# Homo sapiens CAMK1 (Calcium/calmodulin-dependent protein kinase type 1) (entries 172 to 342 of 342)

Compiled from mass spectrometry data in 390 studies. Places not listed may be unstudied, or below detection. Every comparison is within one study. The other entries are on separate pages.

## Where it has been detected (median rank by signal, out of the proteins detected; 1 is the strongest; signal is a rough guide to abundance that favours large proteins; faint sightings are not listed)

  fibroblasts (Homo sapiens with Murine respirovirus) — rank 4000 of 7300 (1 study)
  MDA-MB-231 cells — rank 3700 of 6400 (11 studies, middle half 2700 to 3900)
  U2OS cells — rank 4000 of 7500 (8 studies, middle half 3300 to 4700)
  HFF-1 cells (Homo sapiens with Human betaherpesvirus 5) — rank 3400 of 5100 (1 study)
  stem cell-derived islets — rank 3200 of 4700 (1 study)
  22Rv1 cells — rank 3600 of 5800 (2 studies, 3200 to 4000)
  Merkel cell carcinoma xenograft tumor (Homo sapiens with Mus musculus) — rank 4900 of 11000 (1 study)
  A549 cells — rank 4300 of 8000 (8 studies, middle half 3800 to 4500)
  cancer cell lines — rank 3900 of 6600 (1 study)
  PL-21 cells — rank 3600 of 5700 (1 study)
  SW620 cells — rank 4100 of 7200 (1 study)
  lentoid bodies — rank 4500 of 8700 (1 study)
  ML-2 cells — rank 3700 of 5800 (1 study)
  liver endothelial cells — rank 4400 of 8400 (1 study)
  iPSC-derived astrocytes (Homo sapiens with JC polyomavirus) — rank 4200 of 7600 (1 study)
  craniopharyngioma — rank 3500 of 5300 (1 study)
  bone marrow mesenchymal stem cells — rank 3600 of 5500 (2 studies, 2600 to 4600)
  RPE1 cells — rank 3500 of 5100 (2 studies, 3100 to 3800)
  pelvis bone marrow — rank 3600 of 5500 (1 study)
  Jurkat cells — rank 4300 of 7600 (2 studies, 3500 to 5000)
  NCI-H1975 cells — rank 4400 of 7900 (1 study)
  peripheral blood leukemia cells — rank 3700 of 5700 (2 studies, 3500 to 3900)
  iPSC-derived neurons — rank 4300 of 7600 (2 studies, 3700 to 4900)
  fibroblasts — rank 4300 of 7500 (2 studies, 4000 to 4500)
  blastocyst — rank 3800 of 5800 (1 study)
  MCF7 cells — rank 4600 of 8600 (2 studies, 4000 to 5200)
  osteoblasts — rank 4200 of 7100 (1 study)
  medulloblastoma — rank 4500 of 8200 (1 study)
  Mast97 cells — rank 4700 of 8700 (1 study)
  cholangiocytes — rank 4300 of 7500 (1 study)
  1BR3-hTERT cells — rank 4300 of 7400 (1 study)
  MV4-11 cells — rank 4500 of 8100 (2 studies, 4400 to 4600)
  TIG-3 cells — rank 4100 of 6700 (1 study)
  HCT116 cells — rank 4100 of 6700 (7 studies, 2900 to 6000)
  pericytes — rank 4000 of 6500 (1 study)
  medulloblastoma tumor — rank 4600 of 8300 (1 study)
  blood outgrowth endothelial cells — rank 4600 of 8300 (1 study)
  U-87 MG cells — rank 4500 of 7900 (2 studies, 4100 to 5000)
  A549 cells (Homo sapiens with Simian adenovirus Y25 with Severe acute respiratory syndrome coronavirus 2) — rank 4100 of 6400 (1 study)
  neural progenitor cells — rank 3900 of 5700 (1 study)
  cervical squamous cell carcinoma cells — rank 4100 of 6300 (1 study)
  iPSC-derived neuronal cells — rank 4500 of 7600 (1 study)
  JJN-3 cells — rank 4700 of 8400 (1 study)
  D283 Med cells — rank 5000 of 9600 (1 study)
  differentiated neural progenitor cells — rank 4000 of 5900 (1 study)
  GSC456 glioblastoma stem cells — rank 4300 of 7000 (1 study)
  MAST109 cells — rank 4800 of 8700 (1 study)
  KCNR cells — rank 5000 of 8700 (1 study)
  giant cell tumor of bone cells — rank 4500 of 7000 (1 study)
  SET-2 cells — rank 4100 of 5900 (1 study)
  SH-SY5Y cells — rank 4700 of 7500 (5 studies, 3200 to 5700)
  SNU-C5 cells — rank 4800 of 8000 (1 study)
  SNU-C5 cells (Homo sapiens with Escherichia coli) — rank 5200 of 9100 (1 study)
  NCI-H929 cells — rank 5100 of 8500 (1 study)
  induced pluripotent stem cells — rank 5300 of 8700 (2 studies, 4200 to 6400)
  iPSC-derived cardiomyocytes — rank 6000 of 11000 (1 study)
  induced neurons — rank 5400 of 8700 (2 studies, 5000 to 5800)
  K562 cells — rank 5300 of 8300 (2 studies, 5100 to 5500)
  HT-1080 cells — rank 5400 of 8500 (2 studies, 4600 to 6200)
  BT-549 cells — rank 5200 of 7500 (1 study)
  mesenchymal stem cells — rank 5200 of 7500 (1 study)
  kidney tubular epithelial cells — rank 5800 of 9200 (1 study)
  PSN1 cells — rank 5900 of 8900 (1 study)
  embryonic stem cells — rank 6100 of 9300 (2 studies, 5500 to 6700)
  SK-MEL-28 cells — rank 6600 of 11000 (1 study)
  embryoid bodies — rank 6400 of 9500 (1 study)
  head and neck squamous cell carcinoma tumor — rank 6400 of 9200 (1 study)

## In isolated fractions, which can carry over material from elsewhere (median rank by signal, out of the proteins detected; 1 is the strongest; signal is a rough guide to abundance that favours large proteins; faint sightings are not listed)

  HEK293F cells, cytoplasm — rank 1700 of 5700 (1 study)

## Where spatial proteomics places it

  cytosol — U2OS cells, Flp-In 293 cells, HEK293 cells, SGBS adipocytes, SGBS preadipocytes

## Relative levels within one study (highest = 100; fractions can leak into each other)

  prostate cancer cell lines 100, biliary tract cancer cell lines 62, kidney cancer cell lines 56, central nervous system cancer cell lines 53, down to upper aerodigestive tract cancer cell lines 11
  BT-549 cells 100, MCF7 cells 45, HCC1569 cells 38, HCC1187 cells 27, down to SK-BR-3 cells 11
  MDA-MB-157 cells 100, HCC1143 cells 88, CAL-51 cells 85, MCF7 cells 46, down to HCC1419 cells 15
  BT-549 cells 100, MDA-MB-231 cells 65, HCC1599 cells 31, MDA-MB-453 cells 27, down to HCC2157 cells 22
  hepatocytes 100, Kupffer cells 35, hepatic stellate cells 5, liver sinusoidal endothelial cells 3
  foreskin fibroblasts 100, embryoid bodies 83, embryonic stem cells 51
  MM1 cells 100, PLB-985 cells 88, OCI-AML2 cells 82, Mono-Mac-6 cells 81, down to Kasumi-1 cells 5
  TALL-104 cells 100, TMD5 cells 49, COG-LL-332h cells 44, COG-LL-356h cells 43, down to ALL-PO cells 5
  HEK293T cells 100, Jurkat cells 34, CAL-33 cells 18, SK-N-AS cells 10
  HEK293T cells 100, RPE1 cells 81, U2OS cells 66, HCT116 cells 41
  SNU-387 cells 100, HuH-1 cells 79, Huh7 cells 65, HepG2 cells 59, down to SNU-182 cells 16
  NCI-H2030 cells 100, SK-MEL-147 cells 88, NCI-H1975 cells 71, LPS141 cells 25, down to K562 cells 10
  MIA PaCa-2 cells 100, SW1990 cells 7, PANC-1 cells 2, HPAC cells 1
  HEK293 cells 100, RKO cells 95, HepG2 cells 32, U2OS cells 27, down to Jurkat cells 2
  SNU-387 cells 100, HuH-1 cells 80, Huh7 cells 66, HepG2 cells 60, down to PH5CH-LTm cells 7
  fractions of MDA-MB-231 cells: blebbisomes 100, motile vesicles 94, small extracellular vesicles 53, large extracellular vesicles 44

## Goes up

  22Rv1 prostate cancer cells vs benign RWPE-1 cells, both in MEM [human 22Rv1 prostate cancer cells vs human RWPE-1 benign prostate epithelial cells]: 1.7x (n=3)
  cisplatin vs dimethylformamide vehicle [human A549 lung carcinoma cells]: 1.6x (n=5)
  cortical organoids (IDMA medium) vs undifferentiated iPSCs [10-week cortical organoids differentiated from human induced pluripotent stem cells vs human induced pluripotent stem cells (UCLiOO017-A-1 line)]: quantified only in IDMA organoid (n=3)
  cortical organoids (BrainPhys medium) vs undifferentiated iPSCs [10-week cortical organoids differentiated from human induced pluripotent stem cells vs human induced pluripotent stem cells (UCLiOO017-A-1 line)]: quantified only in BrainPhys organoid (n=3)
  rosiglitazone vs solvent control [adipocytes differentiated in culture from stromal vascular fraction cells of human subcutaneous adipose tissue]: 4.7x (n=7)
  embryoid bodies vs iPSCs [embryoid bodies differentiated from human hi12 iPSCs vs human hi12 induced pluripotent stem cells]: 2.5x (n=3)
  embryoid body differentiation vs undifferentiated stem cells [embryoid bodies differentiated from human H9 embryonic stem cells vs human H9 embryonic stem cells]: 1.6x (n=3)
  orthochromatic stage vs polychromatophilic stage [FACS-sorted erythroid cells from in vitro differentiation of human CD34+ hematopoietic stem and progenitor cells]: 1.8x (n=4)
  YRDC knockdown vs control knockdown, both in high threonine medium [human GSC456 glioblastoma stem cells]: 1.3x (n=4)
  gefitinib-resistant HCC827/GR vs parental HCC827 [human HCC827 lung adenocarcinoma cells]: 4.7x (n=3)
  14 days on 2D polystyrene vs day 0 [CD34-positive hematopoietic stem cells from mobilized peripheral blood of healthy donors, expanded in vitro]: 3.1x (n=4)
  14 days on 3D PDMS scaffolds vs day 0 [CD34-positive hematopoietic stem cells from mobilized peripheral blood of healthy donors, expanded in vitro]: 3.1x (n=4)
  Ngn2-induced neurons (18 days) vs hiPSCs [human hiPSC-derived Ngn2-induced neurons vs human hiPSCs]: 2.8x (n=2)
  day 8 vs day 0 of neuronal differentiation [H9 human embryonic stem cells differentiating into induced neurons by NGN2 induction]: 1.7x (n=2)
  day 10 vs day 0 of neuronal differentiation [H9 human embryonic stem cells differentiating into induced neurons by NGN2 induction]: 1.7x (n=2)
  day 12 vs day 0 of neuronal differentiation [H9 human embryonic stem cells differentiating into induced neurons by NGN2 induction]: 1.6x (n=2)
  day 7 of neuronal induction vs undifferentiated iPSCs [human iPSC-derived cells carrying doxycycline-inducible NGN2, cultured feeder-free]: 2.8x (n=3)
  day 14 of neuronal induction vs undifferentiated iPSCs [human iPSC-derived cells carrying doxycycline-inducible NGN2, cultured feeder-free]: 5.6x (n=3)
  HSV-1 (MOI 1, 5 days) vs mock infection [human iPSC-derived (KOLF2.1J) neurons differentiated for 21 days]: 1.6x (n=3)
  LNCaP prostate cancer cells vs benign RWPE-1 cells, both in MEM [human LNCaP prostate cancer cells vs human RWPE-1 benign prostate epithelial cells]: 1.8x (n=3)
  tamoxifen-resistant (TAMR) vs parental, both serum-starved and unstimulated [human MCF7 breast cancer cells]: 2.2x (n=3)
  long-term estrogen deprivation vs parental regular medium [human MCF7 breast cancer cells]: 1.9x (n=3)
  M1 polarization (LPS + IFN-gamma) vs M2 polarization (IL-4 + IL-13) [in vitro polarized macrophages derived from blood monocytes of healthy donors]: 1.8x (n=3)
  DOT1L inhibitor plus EZH2 inhibitor vs DMSO [human OCI-Ly8 diffuse large B cell lymphoma cells]: 2.6x (n=4)
  PC3 prostate cancer cells vs benign RWPE-1 cells, both in MEM [human PC3 prostate cancer cells vs human RWPE-1 benign prostate epithelial cells]: 3.2x (n=3)
  enlarged cells vs contact-inhibited cells, both in palbociclib for 6 days [human RPE1 cells arrested in G1 with palbociclib]: 1.5x (n=3)
  rosiglitazone vs DMSO (8 days) [in vitro differentiated human SGBS adipocytes]: 2x (n=3)
  10 µM TBBPS vs DMSO (8 days) [in vitro differentiated human SGBS adipocytes]: 1.8x (n=4)
  heterozygous USP7 knockout vs wild type, undifferentiated [human SH-SY5Y neuroblastoma cells]: 1.9x (n=3)
  differentiated vs undifferentiated, wild type [human SH-SY5Y neuroblastoma cells]: 2.1x (n=3)
  FT671 vs DMSO, undifferentiated [human SH-SY5Y neuroblastoma cells]: 1.9x (n=3)
  SW620 vs SW480 cells [human SW620 colorectal adenocarcinoma cells vs human SW480 colorectal adenocarcinoma cells]: 1.3x (n=3)
  PMA-differentiated M0 macrophages vs undifferentiated THP-1 monocytes [PMA-differentiated human THP-1 macrophages vs human THP-1 cells]: 2.4x (n=3)
  prostratin vs untreated [human U1 promonocytic cells latently infected with HIV-1]: 2x (n=3)
  temozolomide for 6 days vs untreated [human U251 glioblastoma cells under continuous temozolomide treatment]: 1.7x (n=5)
  DON vs untreated [human U937 promonocytic cells]: 1.5x (n=3)
  DON plus prostratin vs untreated [human U937 promonocytic cells]: 1.5x (n=3)

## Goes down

  dBET6-resistant vs parental [human A1847 ovarian cancer cells]: 1.8x (n=4)
  adrenocortical tumour vs normal adrenal tissue [adrenal gland tissue from children]: 2.3x (n=32)
  osteogenic induction for 14 days vs growth medium (day 0), mock control cells [human ASC/TERT1 adipose-derived mesenchymal stem cells carrying an empty vector]: 1.7x (n=3)
  osteogenic induction for 14 days vs growth medium (day 0), control shRNA cells [human ASC/TERT1 adipose-derived mesenchymal stem cells carrying a control shRNA vector]: 1.5x (n=3)
  c9+FTLD-TDP vs healthy control [brain tissue from human donors]: 1.9x (n=10)
  triple-negative breast tumor vs matched adjacent non-tumor tissue [surgically resected breast tissue from patients with triple-negative breast cancer]: 2.1x (n=9)
  FBL knockdown vs scrambled control, 96 h [cultured human cells]: 1.7x (n=3)
  60 days of differentiation vs undifferentiated stem cells [human neocortex-derived neuroepithelial stem cell cultures]: 2.4x (n=3)
  120 days of differentiation vs undifferentiated stem cells [human neocortex-derived neuroepithelial stem cell cultures]: 1.7x (n=2)
  5 µM FRB56 vs untreated [patient-derived GNS166 glioma stem cells cultured as adherent neural stem cell cultures]: 1.6x (n=4)
  chronic heat stress 39 °C for 1 day vs 37 °C, wild type [human HEK293T cells]: 1.9x (n=3)
  MG132 (from 2 h after infection) vs no MG132, in vaccinia virus infection at 12 h [human HFFF-TERT fibroblasts]: 1.3x (n=3)
  Torin2 (24 h) vs DMSO [human HMC3 microglial cells]: 1.6x (n=3)
  iPSC 201B7 vs parental dermal fibroblasts [human induced pluripotent stem cells 201B7 vs human dermal fibroblasts HDF1388 in culture]: 2.5x (n=3)
  lesional psoriasis skin vs healthy control skin [laser-microdissected inner epidermis (excluding stratum corneum) of human skin biopsies]: 1.9x (n=8)
  IFNγ plus LPS vs IL-4 (48 h) [macrophages differentiated from human induced pluripotent stem cells]: 1.7x (n=3)
  differentiation day 3 (72 h) vs proliferating myoblasts (day -1) [immortalized human KM155C25 skeletal muscle satellite cells]: 1.4x (n=3)
  differentiation day 4 (96 h) vs proliferating myoblasts (day -1) [immortalized human KM155C25 skeletal muscle satellite cells]: 1.4x (n=3)
  formalin-fixed paraffin-embedded vs fresh frozen preservation [WHO grade I meningioma tumour tissue from patients]: 1.9x (n=8)
  day 10 vs day 1 of differentiation, with IGF1 [primary human myotubes differentiated in culture from skeletal muscle myoblasts in serum-free medium]: 1.9x (n=4)
  day 59 duct-like organoids vs day 13 pancreatic progenitors [pancreatic cells differentiated in vitro from human embryonic stem cell line HUES8]: 3.5x (n=3)
  long-term zinc treatment vs untreated [human PC-3 prostate cancer cells]: 2.7x (n=3)
  KSFM vs MEM culture medium in RWPE-1 cells [human RWPE-1 benign prostate epithelial cells]: 1.9x (n=3)
  10 µM TCBPA vs DMSO (4 days) [in vitro differentiated human SGBS adipocytes]: 2x (n=4)
  10 µM TCBPA vs DMSO (8 days) [in vitro differentiated human SGBS adipocytes]: 1.7x (n=4)

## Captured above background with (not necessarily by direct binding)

  full-length MKLP2-GFP pull-down vs GFP alone [GFP pull-downs from human cells]: quantified only in MKLP2 full-length (n=3)
  PSMC2-BirA* pull-down vs BirA* alone [streptavidin pull-downs from human HEK293T (Flp-In T-REx 293) cells with tetracycline-induced expression of the biotin ligase BirA*, grown with biotin]: 4x (n=4)
  XO44 probe vs DMSO without probe [streptavidin pull-downs from human RPE1 cells]: quantified only in RPE1 XO44 (n=2)

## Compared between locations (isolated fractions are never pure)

  primary adipocytes vs stromal vascular fraction [Homo sapiens]: 2x higher (n=7)
  foreskin fibroblasts vs H9 embryonic stem cells [Homo sapiens]: 2x higher (n=3)
  nuclear fraction vs cytoplasmic fraction [Homo sapiens HEK293F cells]: quantified only in cytoplasm input (n=4)
  hepatic stellate cells vs hepatocytes [Homo sapiens]: 11x lower (n=3)
  hiPS cells vs HEK293 cells, both carrying inducible KRAB-dCas9 [Homo sapiens]: 7.2x lower (n=3)
  liver sinusoidal endothelial cells vs hepatocytes [Homo sapiens]: 21x lower (n=3)
  MoVes vs small EVs [extracellular vesicles from human MDA-MB-231 breast cancer cells]: 1.8x higher (n=3)
  nucleus vs cytosol [human neural stem cells]: 3.8x lower (n=4)
  fibroblast-like synoviocytes vs mesenchymal stromal cells [Homo sapiens]: 1.6x higher (n=5)

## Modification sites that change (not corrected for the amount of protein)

  S324 phosphorylation (Q14012): 10% serum (10 min) vs untreated [human cardiac myocytes (HCM) in culture]: 43x lower (n=4)
  S363 phosphorylation (Q14012): 30 min anti-IgM stimulation vs unstimulated, both with DMSO solvent [human BL-2 Burkitt lymphoma cells]: 1.5x higher (n=2)
  S363 phosphorylation (Q14012): vvDD-IL2 vaccinia virus infection vs mock [human PANC-1 pancreatic carcinoma cells]: 1.7x higher (n=4)
  S363 phosphorylation (Q14012): SCF (30 min) vs untreated [human skin-derived mast cells cultured from skin]: quantified only in SCF 30 min (n=3)
  S363 phosphorylation (Q14012): SCF (30 min) vs untreated [human skin-derived mast cells cultured from foreskin tissue]: quantified only in SCF 30 min (n=3)
  T177 phosphorylation (Q14012): 2 µM rosiglitazone vs solvent control [differentiated human SGBS adipocytes at day 12]: 7.7x higher (n=4)
  T177 phosphorylation (Q14012): differentiated adipocytes (solvent) vs preadipocytes [differentiated human SGBS adipocytes at day 12 vs human SGBS preadipocytes]: quantified only in solvent (n=4)
  T177 phosphorylation (Q14012): SCF (8 min) vs untreated [human skin-derived mast cells cultured from skin]: quantified only in SCF 8 min (n=3)
  T177 phosphorylation (Q14012): SCF (8 min) vs untreated [human skin-derived mast cells cultured from foreskin tissue]: quantified only in SCF 8 min (n=3)
  T177 phosphorylation (Q14012): lipid-tethered Siglec-9 glycopolypeptide vs vehicle, both with LPS for 5 min [CMAS knockout THP-1 macrophages stimulated with LPS]: 1.8x lower (n=3)
  T339 phosphorylation (Q14012): lipid-tethered Siglec-9 glycopolypeptide vs vehicle, both with LPS for 5 min [CMAS knockout THP-1 macrophages stimulated with LPS]: 2.6x higher (n=3)
  Y150 phosphotyrosine (Q14012): CRP-XL (10 µg/ml, 5 min) vs resting [washed blood platelets from healthy adult volunteers]: 1.6x lower (n=5)